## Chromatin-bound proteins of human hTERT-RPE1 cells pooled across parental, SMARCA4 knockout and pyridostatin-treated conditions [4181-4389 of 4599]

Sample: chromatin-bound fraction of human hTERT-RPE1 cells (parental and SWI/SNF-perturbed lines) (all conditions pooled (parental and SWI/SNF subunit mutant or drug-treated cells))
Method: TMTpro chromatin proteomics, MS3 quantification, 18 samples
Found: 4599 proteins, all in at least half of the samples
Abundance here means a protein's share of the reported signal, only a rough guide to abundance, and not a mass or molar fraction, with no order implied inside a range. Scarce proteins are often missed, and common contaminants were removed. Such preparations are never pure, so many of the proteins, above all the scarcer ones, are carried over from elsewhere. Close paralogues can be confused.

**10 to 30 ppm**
gene	protein_name	annotated_in
AAMP	Angio-associated migratory cell protein	cell membrane and cytoplasm
AARSD1	Alanyl-tRNA editing protein Aarsd1	cytoplasm
ABCG2	Broad substrate specificity ATP-binding cassette transporter ABCG2	cell membrane and apical cell membrane
ACADM	Medium-chain specific acyl-CoA dehydrogenase, mitochondrial	mitochondrion
ACAT2	Acetyl-CoA acetyltransferase, cytosolic	cytoplasm and cytosol
ACYP1	Acylphosphatase-1	
ADAM9	Disintegrin and metalloproteinase domain-containing protein 9	cell membrane and secreted
AIP	AH receptor-interacting protein	cytoplasm
ALDH4A1	Delta-1-pyrroline-5-carboxylate dehydrogenase, mitochondrial	mitochondrion
ALG10	Dol-P-Glc:Glc(2)Man(9)GlcNAc(2)-PP-Dol alpha-1,2-glucosyltransferase	endoplasmic reticulum
ALKBH5	RNA demethylase ALKBH5	nucleus
ARFIP1	Arfaptin-1	Golgi
ARFRP1	ADP-ribosylation factor-related protein 1	Golgi
ARHGAP5	Rho GTPase-activating protein 5	cytoplasm and cell membrane
ARL3	ADP-ribosylation factor-like protein 3	Golgi and cytoplasm
ARMC8	Armadillo repeat-containing protein 8	nucleus and cytoplasm
ASAP2	Arf-GAP with SH3 domain, ANK repeat and PH domain-containing protein 2	cytoplasm and Golgi
BAK1	Bcl-2 homologous antagonist/killer	mitochondrion
BCS1L	Mitochondrial chaperone BCS1	mitochondrion
BRK1	Protein BRICK1	cytoplasm and cytoskeleton
C1orf174	UPF0688 protein C1orf174	nucleus
CAP2	Adenylyl cyclase-associated protein 2	cell membrane
CARM1	Histone-arginine methyltransferase CARM1	nucleus and cytoplasm
CBX2	Chromobox protein homolog 2	nucleus and chromosome
CBX4	E3 SUMO-protein ligase CBX4	nucleus
CC2D1B	Coiled-coil and C2 domain-containing protein 1B	nucleus
CDK2AP1	Cyclin-dependent kinase 2-associated protein 1	nucleus and chromosome
CENPS	Centromere protein S	nucleus and chromosome
CERS2	Ceramide synthase 2	endoplasmic reticulum
CERS5	Ceramide synthase 5	endoplasmic reticulum
CHD6	Chromodomain-helicase-DNA-binding protein 6	nucleus and nucleoplasm
CNOT9	CCR4-NOT transcription complex subunit 9	nucleus and cytoplasm
COPS8	COP9 signalosome complex subunit 8	cytoplasm and nucleus
COTL1	Coactosin-like protein	cytoplasm and cytoskeleton
COX7A2	Cytochrome c oxidase subunit 7A2, mitochondrial	mitochondrion
CSNK1E	Casein kinase I isoform epsilon	cytoplasm and nucleus
CTIF	CBP80/20-dependent translation initiation factor	cytoplasm and perinuclear region
CYBRD1	Plasma membrane ascorbate-dependent reductase CYBRD1	cell membrane and apical cell membrane
CYP20A1	Cytochrome P450 20A1	membrane
CYTH3	Cytohesin-3	cytoplasm and cytosol
DCTN3	Dynactin subunit 3	cytoplasm and cytoskeleton
DCTN6	Dynactin subunit 6	cytoplasm and cytoskeleton
DERL1	Derlin-1	endoplasmic reticulum
DNAJC25	DnaJ homolog subfamily C member 25	membrane
DOP1B	Protein DOP1B	early endosome membrane and Golgi
DRAP1	Dr1-associated corepressor	nucleus
E2F4	Transcription factor E2F4	nucleus
EIF4E2	Eukaryotic translation initiation factor 4E type 2	cytoplasm and p-body
ELMOD2	ELMO domain-containing protein 2	
ERO1A	ERO1-like protein alpha	endoplasmic reticulum and Golgi
EXD2	Exonuclease 3'-5' domain-containing protein 2	mitochondrion and nucleus
EXOC2	Exocyst complex component 2	midbody and midbody ring
EXOC6B	Exocyst complex component 6B	
FADD	FAS-associated death domain protein	cytoplasm
FAM76B	Protein FAM76B	nucleus
FAT4	Protocadherin Fat 4	membrane
FGFR1OP2	FGFR1 oncogene partner 2	cytoplasm
FKBP2	Peptidyl-prolyl cis-trans isomerase FKBP2	endoplasmic reticulum
FLI1	Friend leukemia integration 1 transcription factor	nucleus
FLVCR1	Choline/ethanolamine transporter FLVCR1	cell membrane and mitochondrion
GAS2L1	GAS2-like protein 1	cytoplasm and cytoskeleton
GDI1	Rab GDP dissociation inhibitor alpha	cytoplasm and Golgi
GEMIN2	Gem-associated protein 2	nucleus and gem
GEN1	Flap endonuclease GEN homolog 1	nucleus
GINS4	DNA replication complex GINS protein SLD5	nucleus and chromosome
GLIPR2	Golgi-associated plant pathogenesis-related protein 1	Golgi
GNAI1	Guanine nucleotide-binding protein G(i) subunit alpha-1	nucleus and cytoplasm
GPR180	Integral membrane protein GPR180	membrane
GPRC5C	G-protein coupled receptor family C group 5 member C	cell membrane and cytoplasmic vesicle membrane
GPRIN1	G protein-regulated inducer of neurite outgrowth 1	cell membrane and cell projection
GTF2H2	General transcription factor IIH subunit 2	nucleus
HABP4	Intracellular hyaluronan-binding protein 4	nucleus and cytoplasm
HAUS5	HAUS augmin-like complex subunit 5	cytoplasm and cytoskeleton
HDGFL2	Hepatoma-derived growth factor-related protein 2	nucleus and cytoplasm
HSBP1	Heat shock factor-binding protein 1	nucleus
HSPA13	Heat shock 70 kDa protein 13	microsome and endoplasmic reticulum
HSPA14	Heat shock 70 kDa protein 14	cytoplasm and cytosol
HSPA2	Heat shock-related 70 kDa protein 2	cytoplasm and cytoskeleton
IDH3G	Isocitrate dehydrogenase [NAD] subunit gamma, mitochondrial	mitochondrion
IFIT3	Interferon-induced protein with tetratricopeptide repeats 3	cytoplasm and mitochondrion
IGFBP3	Insulin-like growth factor-binding protein 3	secreted and nucleus
ILK	Scaffold protein ILK	cell junction and focal adhesion
IMPACT	Protein IMPACT	cytoplasm
IQSEC1	IQ motif and SEC7 domain-containing protein 1	cytoplasm and nucleus
ITM2C	Integral membrane protein 2C	lysosome and cell membrane
JARID2	Protein Jumonji	nucleus
JPT1	Jupiter microtubule associated homolog 1	nucleus and cytoplasm
KLHL5	Kelch-like protein 5	cytoplasm and cytoskeleton
KLHL8	Kelch-like protein 8	
KMT5B	Histone-lysine N-methyltransferase KMT5B	nucleus and chromosome
LAMTOR1	Ragulator complex protein LAMTOR1	lysosome and late endosome membrane
LCLAT1	Lysocardiolipin acyltransferase 1	endoplasmic reticulum
LIMCH1	LIM and calponin homology domains-containing protein 1	cytoplasm and cytoskeleton
LRIG1	Leucine-rich repeats and immunoglobulin-like domains protein 1	cell membrane
LRP10	Low-density lipoprotein receptor-related protein 10	membrane and coated pit
MAEA	E3 ubiquitin-protein transferase MAEA	cytoplasm and nucleus
MARCHF6	E3 ubiquitin-protein ligase MARCHF6	endoplasmic reticulum
MED13L	Mediator of RNA polymerase II transcription subunit 13-like	nucleus
MED20	Mediator of RNA polymerase II transcription subunit 20	nucleus
METTL13	eEF1A lysine and N-terminal methyltransferase	cytoplasm and nucleus
METTL3	N(6)-adenosine-methyltransferase catalytic subunit METTL3	nucleus and cytoplasm
METTL5	rRNA N(6)-adenosine-methyltransferase METTL5	nucleus and presynapse
MEX3A	RNA-binding protein MEX3A	cytoplasm and nucleus
MIA3	Transport and Golgi organization protein 1 homolog	endoplasmic reticulum
MIF	Macrophage migration inhibitory factor	secreted and cytoplasm
MINK1	Misshapen-like kinase 1	cytoplasm and postsynaptic density
MIOS	GATOR2 complex protein MIOS	lysosome
MPP2	MAGUK p55 subfamily member 2	cytoplasm and cytoskeleton
MRPS30	Large ribosomal subunit protein mL65	mitochondrion
MSANTD4	Myb/SANT-like DNA-binding domain-containing protein 4	
MT-ND4	NADH-ubiquinone oxidoreductase chain 4	mitochondrion
MT1E	Metallothionein-1E	
MTMR1	Phosphatidylinositol-3-phosphate phosphatase MTMR1	cell membrane and cytoplasm
MTMR2	Phosphatidylinositol-3,5-bisphosphate 3-phosphatase MTMR2	cytoplasm and early endosome membrane
NDUFB9	NADH dehydrogenase [ubiquinone] 1 beta subcomplex subunit 9	mitochondrion
NEK9	Serine/threonine-protein kinase Nek9	cytoplasm and nucleus
NIBAN1	Protein Niban 1	cytoplasm and membrane
NIPSNAP2	Protein NipSnap homolog 2	mitochondrion
NPEPL1	Probable aminopeptidase NPEPL1	
NRBF2	Nuclear receptor-binding factor 2	nucleus and cytoplasm
NTN4	Netrin-4	secreted and extracellular space
OCC1	Overexpressed in colon carcinoma 1 protein	
PARP9	Protein mono-ADP-ribosyltransferase PARP9	cytoplasm and cytosol
PCBD2	Pterin-4-alpha-carbinolamine dehydratase 2	
PCIF1	mRNA (2'-O-methyladenosine-N(6)-)-methyltransferase	nucleus
PDLIM1	PDZ and LIM domain protein 1	cytoplasm and cytoskeleton
PEX2	Peroxisome biogenesis factor 2	peroxisome
PFDN4	Prefoldin subunit 4	nucleus and cytoplasm
PIAS2	E3 SUMO-protein ligase PIAS2	nucleus and pml body
PIN4	Peptidyl-prolyl cis-trans isomerase NIMA-interacting 4	nucleus and nucleolus
PIP4K2C	Phosphatidylinositol 5-phosphate 4-kinase type-2 gamma	endoplasmic reticulum and cytoplasm
PLEKHF2	Pleckstrin homology domain-containing family F member 2	early endosome membrane and endoplasmic reticulum
PLK2	Serine/threonine-protein kinase PLK2	cytoplasm and cytoskeleton
POGLUT1	Protein O-glucosyltransferase 1	endoplasmic reticulum
POLA2	DNA polymerase alpha subunit B	nucleus
POLR1F	DNA-directed RNA polymerase I subunit RPA43	nucleus and nucleolus
POLR3C	DNA-directed RNA polymerase III subunit RPC3	nucleus
PPM1G	Protein phosphatase 1G	cytoplasm and membrane
PRKACA	cAMP-dependent protein kinase catalytic subunit alpha	cytoplasm and cell membrane
PRMT5	Protein arginine N-methyltransferase 5	cytoplasm and nucleus
PSMA4	Proteasome subunit alpha type-4	cytoplasm and nucleus
PTGES2	Prostaglandin E synthase 2	Golgi and cytoplasm
PTGR1	Prostaglandin reductase 1	cytoplasm
PTPRJ	Receptor-type tyrosine-protein phosphatase eta	cell membrane and cell projection
PTPRM	Receptor-type tyrosine-protein phosphatase mu	cell membrane
RAB6D	Ras-related protein Rab-6D	
RAMAC	RNA guanine-N7 methyltransferase activating subunit	nucleus
RAP2C	Ras-related protein Rap-2c	cytoplasm and recycling endosome membrane
RGN	Regucalcin	cytoplasm
RGP1	RAB6A-GEF complex partner protein 2	cytoplasm and cytosol
RHBDD2	Rhomboid domain-containing protein 2	Golgi
RING1	E3 ubiquitin-protein ligase RING1	nucleus
RMDN1	Regulator of microtubule dynamics protein 1	cytoplasm and cytoskeleton
RNPEP	Aminopeptidase B	secreted
RPL26	Large ribosomal subunit protein uL24	cytoplasm
RPS21	Small ribosomal subunit protein eS21	cytoplasm and cytosol
RPS6KA1	Ribosomal protein S6 kinase alpha-1	nucleus and cytoplasm
SATB2	DNA-binding protein SATB2	nucleus
SCAF8	SR-related and CTD-associated factor 8	nucleus
SCD	Stearoyl-CoA desaturase	endoplasmic reticulum
SCO1	Protein SCO1 homolog, mitochondrial	mitochondrion
SCO2	Protein SCO2 homolog, mitochondrial	mitochondrion
SELENOT	Thioredoxin reductase-like selenoprotein T	endoplasmic reticulum
SERF2	Small EDRK-rich factor 2	
SETD3	Actin-histidine N-methyltransferase	cytoplasm and nucleus
SGO2	Shugoshin 2	nucleus and chromosome
SLC12A6	Solute carrier family 12 member 6	cell membrane and basolateral cell membrane
SLC23A2	Solute carrier family 23 member 2	cell membrane
SLC29A1	Equilibrative nucleoside transporter 1	basolateral cell membrane and apical cell membrane
SLC49A4	Solute carrier family 49 member 4	lysosome
SLC9A7	Sodium/hydrogen exchanger 7	Golgi and recycling endosome membrane
SMAD3	Mothers against decapentaplegic homolog 3	cytoplasm and nucleus
SMG8	Nonsense-mediated mRNA decay factor SMG8	
STARD3	StAR-related lipid transfer protein 3	late endosome membrane
STX6	Syntaxin-6	Golgi and recycling endosome membrane
STXBP5	Syntaxin-binding protein 5	cytoplasm and cell membrane
SUMO1	Small ubiquitin-related modifier 1	nucleus and cytoplasm
TAF3	Transcription initiation factor TFIID subunit 3	nucleus
TATDN2	3'-5' RNA nuclease TATDN2	nucleus
TBC1D4	TBC1 domain family member 4	cytoplasm
TBC1D9B	TBC1 domain family member 9B	membrane
TBCB	Tubulin-folding cofactor B	cytoplasm and cytoskeleton
TGS1	Trimethylguanosine synthase	cytoplasm and nucleus
TIMM8B	Mitochondrial import inner membrane translocase subunit Tim8 B	mitochondrion
TMA7	Translation machinery-associated protein 7	
TMEM127	Transmembrane protein 127	cell membrane and cytoplasm
TMEM70	Transmembrane protein 70, mitochondrial	mitochondrion
TOR1A	Torsin-1A	endoplasmic reticulum and nucleus
TPM3	Tropomyosin alpha-3 chain	cytoplasm and cytoskeleton
TPRN	Taperin	cell projection and stereocilium
TRADD	Tumor necrosis factor receptor type 1-associated DEATH domain protein	nucleus and cytoplasm
TRAPPC3	Trafficking protein particle complex subunit 3	Golgi and endoplasmic reticulum
TRAPPC6B	Trafficking protein particle complex subunit 6B	Golgi and endoplasmic reticulum
TSPAN14	Tetraspanin-14	cell membrane
TTC1	Tetratricopeptide repeat protein 1	
TUBGCP3	Gamma-tubulin complex component 3	cytoplasm and cytoskeleton
TYMS	Thymidylate synthase	nucleus and cytoplasm
UBAP1	Ubiquitin-associated protein 1	cytoplasm and cytosol
UBL5	Ubiquitin-like protein 5	cytoplasm and nucleus
UBXN1	UBX domain-containing protein 1	cytoplasm
UBXN4	UBX domain-containing protein 4	endoplasmic reticulum and nucleus
UPF3B	Regulator of nonsense transcripts 3B	nucleus and cytoplasm
VKORC1	Vitamin K epoxide reductase complex subunit 1	endoplasmic reticulum
VPS35L	VPS35 endosomal protein-sorting factor-like	membrane and endosome
VTI1A	Vesicle transport through interaction with t-SNAREs homolog 1A	cytoplasmic vesicle and Golgi
WARS2	Tryptophan--tRNA ligase, mitochondrial	mitochondrion
XPNPEP3	Xaa-Pro aminopeptidase 3	mitochondrion and cytoplasm
ZNF668	Zinc finger protein 668	nucleus
ZRSR2	U2 small nuclear ribonucleoprotein auxiliary factor 35 kDa subunit-related protein 2	nucleus